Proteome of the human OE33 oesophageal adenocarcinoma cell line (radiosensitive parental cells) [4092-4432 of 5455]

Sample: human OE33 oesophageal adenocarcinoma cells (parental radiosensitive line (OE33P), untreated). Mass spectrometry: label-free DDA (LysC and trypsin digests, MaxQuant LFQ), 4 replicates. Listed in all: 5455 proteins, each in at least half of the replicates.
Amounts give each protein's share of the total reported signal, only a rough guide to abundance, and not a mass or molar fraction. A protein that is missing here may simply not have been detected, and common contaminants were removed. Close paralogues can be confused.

EPN1 (Epsin-1): 12 ppm; COPS7B (COP9 signalosome complex subunit 7b): 11 ppm; BICDL2 (BICD family-like cargo adapter 2): 11 ppm; MRPL50 (Large ribosomal subunit protein mL50): 11 ppm; PINX1 (PIN2/TERF1-interacting telomerase inhibitor 1): 11 ppm; MARCKSL1 (MARCKS-related protein): 11 ppm; RARS2 (Probable arginine--tRNA ligase, mitochondrial): 11 ppm; DGKE (Diacylglycerol kinase epsilon): 11 ppm; RAB38 (Ras-related protein Rab-38): 11 ppm; NECAP2 (Adaptin ear-binding coat-associated protein 2): 11 ppm; ITSN2 (Intersectin-2): 11 ppm.
CASP7 (Caspase-7): 11 ppm; TSSC4 (U5 small nuclear ribonucleoprotein TSSC4): 11 ppm; CENPV (Centromere protein V): 11 ppm; P3H3 (Prolyl 3-hydroxylase 3): 11 ppm; LARS2 (Leucine--tRNA ligase, mitochondrial): 11 ppm; RABGEF1 (Rab5 GDP/GTP exchange factor): 11 ppm; VRK2 (Serine/threonine-protein kinase VRK2): 11 ppm; SRA1 (Steroid receptor RNA activator 1): 11 ppm; CASP3 (Caspase-3): 11 ppm; HOOK2 (Protein Hook homolog 2): 11 ppm; TTC13 (Tetratricopeptide repeat protein 13): 11 ppm.
PAK4 (Serine/threonine-protein kinase PAK 4): 11 ppm; BLOC1S3 (Biogenesis of lysosome-related organelles complex 1 subunit 3): 11 ppm; EXOC2 (Exocyst complex component 2): 11 ppm; ATPAF1 (ATP synthase mitochondrial F1 complex assembly factor 1): 11 ppm; WFS1 (Wolframin): 11 ppm; FBXL12 (F-box/LRR-repeat protein 12): 11 ppm; DCK (Deoxycytidine kinase): 11 ppm; FNTB (Protein farnesyltransferase subunit beta): 11 ppm; GRB10 (Growth factor receptor-bound protein 10): 11 ppm; TJAP1 (Tight junction-associated protein 1): 11 ppm; IFIT5 (Interferon-induced protein with tetratricopeptide repeats 5): 11 ppm.
ARL6IP4 (ADP-ribosylation factor-like protein 6-interacting protein 4): 11 ppm; TSEN2 (tRNA-splicing endonuclease subunit Sen2): 11 ppm; SAMD4B (Protein Smaug homolog 2): 11 ppm; DBT (Lipoamide acyltransferase component of branched-chain alpha-keto acid dehydrogenase complex, mitochondrial): 11 ppm; METTL2B/METTL2A (tRNA N(3)-cytidine methyltransferase METTL2B): 11 ppm; SHC1 (SHC-transforming protein 1): 11 ppm; BUD13 (BUD13 homolog): 11 ppm; MAX (Protein max): 11 ppm; TSC22D2 (TSC22 domain family protein 2): 11 ppm; THADA (tRNA (32-2'-O)-methyltransferase regulator THADA): 11 ppm; ARHGEF10L (Rho guanine nucleotide exchange factor 10-like protein): 11 ppm.
MICAL3 ([F-actin]-monooxygenase MICAL3): 11 ppm; PAXBP1 (PAX3- and PAX7-binding protein 1): 11 ppm; NAGA (Alpha-N-acetylgalactosaminidase): 11 ppm; TRAF6 (TNF receptor-associated factor 6): 11 ppm; DNASE2 (Deoxyribonuclease-2-alpha): 11 ppm; PLCG2 (1-phosphatidylinositol 4,5-bisphosphate phosphodiesterase gamma-2): 11 ppm; RINT1 (RAD50-interacting protein 1): 11 ppm; SRSF8 (Serine/arginine-rich splicing factor 8): 11 ppm; TPD52L1 (Tumor protein D53): 11 ppm; RBL1 (Retinoblastoma-like protein 1): 11 ppm; SLBP (Histone RNA hairpin-binding protein): 11 ppm.
TACC3 (Transforming acidic coiled-coil-containing protein 3): 11 ppm; EPHX4 (Epoxide hydrolase 4): 11 ppm; HPF1 (Histone PARylation factor 1): 11 ppm; NOTCH3 (Neurogenic locus notch homolog protein 3): 11 ppm; RNF149 (E3 ubiquitin-protein ligase RNF149): 11 ppm; CCDC97 (Coiled-coil domain-containing protein 97): 11 ppm; ATRN (Attractin): 11 ppm; CBR4 (3-oxoacyl-[acyl-carrier-protein] reductase): 11 ppm; RAPGEF6 (Rap guanine nucleotide exchange factor 6): 11 ppm; SP110 (Sp110 nuclear body protein): 11 ppm; SLAIN2 (SLAIN motif-containing protein 2): 11 ppm.
REPS1 (RalBP1-associated Eps domain-containing protein 1): 11 ppm; CAMSAP3 (Calmodulin-regulated spectrin-associated protein 3): 11 ppm; PPIC (Peptidyl-prolyl cis-trans isomerase C): 11 ppm; TAF10 (Transcription initiation factor TFIID subunit 10): 11 ppm; LRRC8C (Volume-regulated anion channel subunit LRRC8C): 11 ppm; NPTN (Neuroplastin): 11 ppm; TFAP4 (Transcription factor AP-4): 11 ppm; N4BP1 (NEDD4-binding protein 1): 11 ppm; SAR1B (Small COPII coat GTPase SAR1B): 11 ppm; RELCH (RAB11-binding protein RELCH): 11 ppm; GALNT7 (N-acetylgalactosaminyltransferase 7): 11 ppm.
HMCES (Abasic site processing protein HMCES): 11 ppm; CHAMP1 (Chromosome alignment-maintaining phosphoprotein 1): 11 ppm; MT-CO1 (Cytochrome c oxidase subunit 1): 11 ppm; MIDEAS (Mitotic deacetylase-associated SANT domain protein): 11 ppm; SLC30A1 (Proton-coupled zinc antiporter SLC30A1): 11 ppm; BEND3 (BEN domain-containing protein 3): 11 ppm; DHRS3 (Short-chain dehydrogenase/reductase 3): 11 ppm; WDR59 (GATOR2 complex protein WDR59): 11 ppm; HAUS5 (HAUS augmin-like complex subunit 5): 11 ppm; BCAS1 (Breast carcinoma-amplified sequence 1): 11 ppm; CWC27 (Spliceosome-associated protein CWC27 homolog): 11 ppm.
TMLHE (Trimethyllysine dioxygenase, mitochondrial): 11 ppm; RANBP10 (Ran-binding protein 10): 11 ppm; MICAL1 ([F-actin]-monooxygenase MICAL1): 11 ppm; KNL1 (Outer kinetochore KNL1 complex subunit KNL1): 11 ppm; AIF1L (Allograft inflammatory factor 1-like): 11 ppm; PPP4R3B (Serine/threonine-protein phosphatase 4 regulatory subunit 3B): 11 ppm; SH3BP4 (SH3 domain-binding protein 4): 11 ppm; TMC5 (Transmembrane channel-like protein 5): 11 ppm; C1D (Nuclear nucleic acid-binding protein C1D): 11 ppm; TMX3 (Protein disulfide-isomerase TMX3): 11 ppm; CLMN (Calmin): 11 ppm.
RALBP1 (RalA-binding protein 1): 11 ppm; SYNJ2 (Synaptojanin-2): 11 ppm; RIGI (Antiviral innate immune response receptor RIG-I): 11 ppm; BACC1 (BPTF-associated chromatin complex component 1): 11 ppm; TMEM243 (Transmembrane protein 243): 11 ppm; ASCC1 (Activating signal cointegrator 1 complex subunit 1): 11 ppm; ACSF3 (Malonate--CoA ligase ACSF3, mitochondrial): 11 ppm; HAS3 (Hyaluronan synthase 3): 11 ppm; SLC19A1 (Reduced folate transporter): 11 ppm; R3HDM1 (R3H domain-containing protein 1): 11 ppm; SULT2B1 (Sulfotransferase 2B1): 11 ppm.
COA6 (Cytochrome c oxidase assembly factor 6 homolog): 11 ppm; KCMF1 (E3 ubiquitin-protein ligase KCMF1): 11 ppm; C2CD5 (C2 domain-containing protein 5): 11 ppm; PCGF2 (Polycomb group RING finger protein 2): 11 ppm; ADGRE5 (Adhesion G protein-coupled receptor E5): 11 ppm; DPH5 (Diphthine methyl ester synthase): 11 ppm; POLR3B (DNA-directed RNA polymerase III subunit RPC2): 11 ppm; ROR1 (Inactive tyrosine-protein kinase transmembrane receptor ROR1): 11 ppm; TMEM102 (Transmembrane protein 102): 10 ppm; SMAD5/SMAD1 (Mothers against decapentaplegic homolog 5): 10 ppm; CCDC127 (Coiled-coil domain-containing protein 127): 10 ppm.
ZMYND8 (MYND-type zinc finger-containing chromatin reader ZMYND8): 10 ppm; BRD9 (Bromodomain-containing protein 9): 10 ppm; TRAPPC4 (Trafficking protein particle complex subunit 4): 10 ppm; ANKRD11 (Ankyrin repeat domain-containing protein 11): 10 ppm; ACSF2 (Medium-chain acyl-CoA ligase ACSF2, mitochondrial): 10 ppm; MRPS11 (Small ribosomal subunit protein uS11m): 10 ppm; HSPA13 (Heat shock 70 kDa protein 13): 10 ppm; ZNF687 (Zinc finger protein 687): 10 ppm; MECR (Enoyl-[acyl-carrier-protein] reductase, mitochondrial): 10 ppm; TAF4 (Transcription initiation factor TFIID subunit 4): 10 ppm; CLN3 (Battenin): 10 ppm.
STOM (Stomatin): 10 ppm; KDSR (3-ketodihydrosphingosine reductase): 10 ppm; ASPHD1 (Aspartate beta-hydroxylase domain-containing protein 1): 10 ppm; DHX34 (Probable ATP-dependent RNA helicase DHX34): 10 ppm; ST3GAL1 (CMP-N-acetylneuraminate-beta-galactosamide-alpha-2,3-sialyltransferase 1): 10 ppm; CDK5 (Cyclin-dependent kinase 5): 10 ppm; DKK1 (Dickkopf-related protein 1): 10 ppm; ATG3 (Ubiquitin-like-conjugating enzyme ATG3): 10 ppm; IL18 (Interleukin-18): 10 ppm; CDK5RAP1 (Mitochondrial tRNA methylthiotransferase CDK5RAP1): 10 ppm; TTC19 (Tetratricopeptide repeat protein 19, mitochondrial): 10 ppm.
TUBGCP4 (Gamma-tubulin complex component 4): 10 ppm; HLA-E (HLA class I histocompatibility antigen, alpha chain E): 10 ppm; CTDNEP1 (CTD nuclear envelope phosphatase 1): 10 ppm; ALG9 (Alpha-1,2-mannosyltransferase ALG9): 10 ppm; NGDN (Neuroguidin): 10 ppm; TSPAN6 (Tetraspanin-6): 10 ppm; PHRF1 (PHD and RING finger domain-containing protein 1): 10 ppm; DNTTIP1 (Deoxynucleotidyltransferase terminal-interacting protein 1): 10 ppm; CYTH2/CYTH1 (Cytohesin-2): 10 ppm; ACADS (Short-chain specific acyl-CoA dehydrogenase, mitochondrial): 10 ppm; NUCKS1 (Nuclear ubiquitous casein and cyclin-dependent kinase substrate 1): 10 ppm.
CD82 (CD82 antigen): 10 ppm; RNGTT (mRNA-capping enzyme): 10 ppm; TRAF2 (TNF receptor-associated factor 2): 10 ppm; CNPY3 (Protein canopy homolog 3): 10 ppm; TP53I11 (Tumor protein p53-inducible protein 11): 10 ppm; RUNX2 (Runt-related transcription factor 2): 10 ppm; TMEM208 (Transmembrane protein 208): 10 ppm; HMGCL (Hydroxymethylglutaryl-CoA lyase, mitochondrial): 10 ppm; DUSP3 (Dual specificity protein phosphatase 3): 9.9 ppm; SMARCA2 (SWI/SNF-related matrix-associated actin-dependent regulator of chromatin subfamily A member 2): 9.9 ppm; ALAS1 (5-aminolevulinate synthase, non-specific, mitochondrial): 9.9 ppm.
KLHL7 (Kelch-like protein 7): 9.9 ppm; CNOT6L/CNOT6 (CCR4-NOT transcription complex subunit 6-like): 9.9 ppm; FAM114A2 (Protein FAM114A2): 9.9 ppm; ARID3A (AT-rich interactive domain-containing protein 3A): 9.9 ppm; EOGT (EGF domain-specific O-linked N-acetylglucosamine transferase): 9.9 ppm; PLGRKT (Plasminogen receptor (KT)): 9.9 ppm; ECD (Protein ecdysoneless homolog): 9.9 ppm; STX8 (Syntaxin-8): 9.9 ppm; NRP2 (Neuropilin-2): 9.9 ppm; SOAT1 (Sterol O-acyltransferase 1): 9.9 ppm; TMEM38B (Trimeric intracellular cation channel type B): 9.9 ppm.
ARMC9 (LisH domain-containing protein ARMC9): 9.9 ppm; COMMD3-BMI1 (Polycomb complex protein BMI-1): 9.9 ppm; SMG7 (Nonsense-mediated mRNA decay factor SMG7): 9.9 ppm; GATB (Glutamyl-tRNA(Gln) amidotransferase subunit B, mitochondrial): 9.9 ppm; ATG9A (Autophagy-related protein 9A): 9.8 ppm; DCTN6 (Dynactin subunit 6): 9.8 ppm; IRF5 (Interferon regulatory factor 5): 9.8 ppm; NEDD1 (Protein NEDD1): 9.8 ppm; CEP170B (Centrosomal protein of 170 kDa protein B): 9.8 ppm; PPP1R3D (Protein phosphatase 1 regulatory subunit 3D): 9.8 ppm; POLR1D (DNA-directed RNA polymerases I and III subunit RPAC2): 9.8 ppm.
RIOK1 (Serine/threonine-protein kinase RIO1): 9.8 ppm; RPS6KB2 (Ribosomal protein S6 kinase beta-2): 9.8 ppm; ZNF277 (Zinc finger protein 277): 9.8 ppm; CCDC43 (Coiled-coil domain-containing protein 43): 9.8 ppm; ECI2 (Enoyl-CoA delta isomerase 2): 9.8 ppm; L3HYPDH (Trans-3-hydroxy-L-proline dehydratase): 9.7 ppm; INTS14 (Integrator complex subunit 14): 9.7 ppm; NFYC (Nuclear transcription factor Y subunit gamma): 9.7 ppm; CCDC12 (Coiled-coil domain-containing protein 12): 9.7 ppm; LRRC1 (Leucine-rich repeat-containing protein 1): 9.7 ppm; ATP11C (Phospholipid-transporting ATPase IG): 9.7 ppm.
COG3 (Conserved oligomeric Golgi complex subunit 3): 9.7 ppm; FLOT1 (Flotillin-1): 9.7 ppm; XIAP (E3 ubiquitin-protein ligase XIAP): 9.7 ppm; ADD3 (Gamma-adducin): 9.7 ppm; POLR3F (DNA-directed RNA polymerase III subunit RPC6): 9.6 ppm; GATD1 (Glutamine amidotransferase-like class 1 domain-containing protein 1): 9.6 ppm; EEF2KMT/FAM86B1/FAM86B2 (Protein-lysine N-methyltransferase EEF2KMT): 9.6 ppm; RNF121 (E3 ubiquitin ligase RNF121): 9.6 ppm; GPR108 (Protein GPR108): 9.6 ppm; C19orf25 (UPF0449 protein C19orf25): 9.6 ppm; TMEM258 (Dolichyl-diphosphooligosaccharide--protein glycosyltransferase subunit TMEM258): 9.6 ppm.
HNMT (Histamine N-methyltransferase): 9.6 ppm; RPL26L1 (Ribosomal protein uL24-like): 9.6 ppm; CARD11 (Caspase recruitment domain-containing protein 11): 9.6 ppm; CIR1 (Corepressor interacting with RBPJ 1): 9.6 ppm; PLTP (Phospholipid transfer protein): 9.6 ppm; BRD8 (Bromodomain-containing protein 8): 9.6 ppm; LENG1 (Leukocyte receptor cluster member 1): 9.6 ppm; GHDC (GH3 domain-containing protein): 9.6 ppm; TRIM14 (Tripartite motif-containing protein 14): 9.6 ppm; NUP42 (Nucleoporin NUP42): 9.6 ppm; SHROOM1 (Protein Shroom1): 9.5 ppm.
PTGR3 (Prostaglandin reductase 3): 9.5 ppm; RNF181 (E3 ubiquitin-protein ligase RNF181): 9.5 ppm; SLC7A1 (High affinity cationic amino acid transporter 1): 9.5 ppm; COMMD4 (COMM domain-containing protein 4): 9.5 ppm; CBL (E3 ubiquitin-protein ligase CBL): 9.5 ppm; ZNF768 (Zinc finger protein 768): 9.5 ppm; WDR4 (tRNA (guanine-N(7)-)-methyltransferase non-catalytic subunit WDR4): 9.5 ppm; SAMD1 (Sterile alpha motif domain-containing protein 1): 9.5 ppm; GRHL2 (Grainyhead-like protein 2 homolog): 9.5 ppm; ITPK1 (Inositol-tetrakisphosphate 1-kinase): 9.5 ppm; RNF113A (E3 ubiquitin-protein ligase RNF113A): 9.5 ppm.
CARNMT1 (Carnosine N-methyltransferase): 9.5 ppm; TMEM40 (Transmembrane protein 40): 9.4 ppm; PIGW (Glucosaminyl-phosphatidylinositol-acyltransferase PIGW): 9.4 ppm; SLC35A3 (UDP-N-acetylglucosamine transporter): 9.4 ppm; JAG1 (Protein jagged-1): 9.4 ppm; PANK4 (4'-phosphopantetheine phosphatase): 9.4 ppm; TIMM8A (Mitochondrial import inner membrane translocase subunit Tim8 A): 9.4 ppm; CASKIN2 (Caskin-2): 9.4 ppm; LAMA3 (Laminin subunit alpha-3): 9.4 ppm; MAP7D3 (MAP7 domain-containing protein 3): 9.4 ppm; ALKBH5 (RNA demethylase ALKBH5): 9.4 ppm.
VPS53 (Vacuolar protein sorting-associated protein 53 homolog): 9.4 ppm; INTS10 (Integrator complex subunit 10): 9.4 ppm; HSPG2 (Basement membrane-specific heparan sulfate proteoglycan core protein): 9.4 ppm; MTARC2 (Mitochondrial amidoxime reducing component 2): 9.3 ppm; ZC3HAV1L (Zinc finger CCCH-type antiviral protein 1-like): 9.3 ppm; PTTG1IP (Pituitary tumor-transforming gene 1 protein-interacting protein): 9.3 ppm; CDK17 (Cyclin-dependent kinase 17): 9.3 ppm; RIPK1 (Receptor-interacting serine/threonine-protein kinase 1): 9.3 ppm; CASK (Peripheral plasma membrane protein CASK): 9.3 ppm; RALGAPA2 (Ral GTPase-activating protein subunit alpha-2): 9.3 ppm; DERL2 (Derlin-2): 9.3 ppm.
RBMX2 (RNA-binding motif protein, X-linked 2): 9.3 ppm; PTPN6 (Tyrosine-protein phosphatase non-receptor type 6): 9.3 ppm; TBC1D5 (TBC1 domain family member 5): 9.2 ppm; MRPL28 (Large ribosomal subunit protein bL28m): 9.2 ppm; ERRFI1 (ERBB receptor feedback inhibitor 1): 9.2 ppm; NEDD4L (E3 ubiquitin-protein ligase NEDD4-like): 9.2 ppm; PPIE (Peptidyl-prolyl cis-trans isomerase E): 9.2 ppm; OSTC (Oligosaccharyltransferase complex subunit OSTC): 9.2 ppm; MRPS21 (Small ribosomal subunit protein bS21m): 9.2 ppm; WDR44 (WD repeat-containing protein 44): 9.2 ppm; BRK1 (Protein BRICK1): 9.2 ppm.
ORC6 (Origin recognition complex subunit 6): 9.2 ppm; DFFB (DNA fragmentation factor subunit beta): 9.2 ppm; MNAT1 (CDK-activating kinase assembly factor MAT1): 9.2 ppm; ANXA6 (Annexin A6): 9.2 ppm; MPLKIP (M-phase-specific PLK1-interacting protein): 9.1 ppm; NIBAN1 (Protein Niban 1): 9.1 ppm; TXNRD2 (Thioredoxin reductase 2, mitochondrial): 9.1 ppm; THAP12 (52 kDa repressor of the inhibitor of the protein kinase): 9.1 ppm; KNSTRN (Small kinetochore-associated protein): 9.1 ppm; B3GALT6 (Beta-1,3-galactosyltransferase 6): 9.1 ppm; MBD2 (Methyl-CpG-binding domain protein 2): 9.1 ppm.
TUBGCP6 (Gamma-tubulin complex component 6): 9.1 ppm; TMEM177 (Transmembrane protein 177): 9.1 ppm; DAPP1 (Dual adapter for phosphotyrosine and 3-phosphotyrosine and 3-phosphoinositide): 9.1 ppm; CHUK (Inhibitor of nuclear factor kappa-B kinase subunit alpha): 9.1 ppm; RICTOR (Rapamycin-insensitive companion of mTOR): 9.1 ppm; GALNS (N-acetylgalactosamine-6-sulfatase): 9.1 ppm; GALK2 (N-acetylgalactosamine kinase): 9.1 ppm; GLE1 (mRNA export factor GLE1): 9.1 ppm; AKAP13 (A-kinase anchor protein 13): 9.1 ppm; UNG (Uracil-DNA glycosylase): 9 ppm; NTHL1 (Endonuclease III-like protein 1): 9 ppm.
CCDC50 (Coiled-coil domain-containing protein 50): 9 ppm; IMPA1 (Inositol monophosphatase 1): 9 ppm; CEACAM5/CEACAM8/CEACAM1 (Cell adhesion molecule CEACAM5): 9 ppm; DICER1 (Endoribonuclease Dicer): 9 ppm; DCAF11 (DDB1- and CUL4-associated factor 11): 9 ppm; PMS2 (Mismatch repair endonuclease PMS2): 9 ppm; TMEM9 (Proton-transporting V-type ATPase complex assembly regulator TMEM9): 9 ppm; AGPAT2 (1-acyl-sn-glycerol-3-phosphate acyltransferase beta): 9 ppm; SLC33A1 (Acetyl-coenzyme A transporter 1): 9 ppm; FAM111A (Serine protease FAM111A): 9 ppm; PTRHD1 (Putative peptidyl-tRNA hydrolase PTRHD1): 9 ppm.
ZNHIT1 (Zinc finger HIT domain-containing protein 1): 9 ppm; PRAG1 (Inactive tyrosine-protein kinase PRAG1): 9 ppm; TOPBP1 (DNA topoisomerase 2-binding protein 1): 9 ppm; SLC49A4 (Solute carrier family 49 member 4): 9 ppm; TOR1B (Torsin-1B): 8.9 ppm; DNAJC1 (DnaJ homolog subfamily C member 1): 8.9 ppm; CREG1 (Protein CREG1): 8.9 ppm; QSER1 (Glutamine and serine-rich protein 1): 8.9 ppm; ARMC6 (Armadillo repeat-containing protein 6): 8.9 ppm; USP22 (Ubiquitin carboxyl-terminal hydrolase 22): 8.9 ppm; FARS2 (Phenylalanine--tRNA ligase, mitochondrial): 8.9 ppm.
HIF1AN (Hypoxia-inducible factor 1-alpha inhibitor): 8.8 ppm; IFRD2 (Interferon-related developmental regulator 2): 8.8 ppm; CAPN15 (Calpain-15): 8.8 ppm; HECTD3 (E3 ubiquitin-protein ligase HECTD3): 8.8 ppm; IFI30 (Gamma-interferon-inducible lysosomal thiol reductase): 8.8 ppm; CTDSPL (CTD small phosphatase-like protein): 8.8 ppm; REPIN1 (DNA-binding protein REPIN1): 8.8 ppm; RNF31 (E3 ubiquitin-protein ligase RNF31): 8.8 ppm; GOLGA5 (Golgin subfamily A member 5): 8.8 ppm; MRGBP (MRG/MORF4L-binding protein): 8.8 ppm; CXADR (Coxsackievirus and adenovirus receptor): 8.8 ppm.
KIF3B (Kinesin-like protein KIF3B): 8.8 ppm; JAK1 (Tyrosine-protein kinase JAK1): 8.8 ppm; TOP3A (DNA topoisomerase 3-alpha): 8.8 ppm; WRAP53 (Telomerase Cajal body protein 1): 8.8 ppm; WDR37 (WD repeat-containing protein 37): 8.7 ppm; RWDD4 (RWD domain-containing protein 4): 8.7 ppm; RUSC1 (AP-4 complex accessory subunit RUSC1): 8.7 ppm; CACTIN (Splicing factor Cactin): 8.7 ppm; INO80 (Chromatin-remodeling ATPase INO80): 8.7 ppm; FARP2 (FERM, ARHGEF and pleckstrin domain-containing protein 2): 8.7 ppm; PARP10 (Protein mono-ADP-ribosyltransferase PARP10): 8.7 ppm.
UBE2D1 (Ubiquitin-conjugating enzyme E2 D1): 8.7 ppm; UBE2R2 (Ubiquitin-conjugating enzyme E2 R2): 8.7 ppm; ANKRD17 (Ankyrin repeat domain-containing protein 17): 8.7 ppm; MICU1 (Calcium uptake protein 1, mitochondrial): 8.7 ppm; EFR3A (Protein EFR3 homolog A): 8.7 ppm; FKBP14 (Peptidyl-prolyl cis-trans isomerase FKBP14): 8.7 ppm; CHM (Rab proteins geranylgeranyltransferase component A 1): 8.7 ppm; LRSAM1 (E3 ubiquitin-protein ligase LRSAM1): 8.7 ppm; HIRA (Protein HIRA): 8.6 ppm; ZC3H4 (Zinc finger CCCH domain-containing protein 4): 8.6 ppm; AGFG2 (Arf-GAP domain and FG repeat-containing protein 2): 8.6 ppm.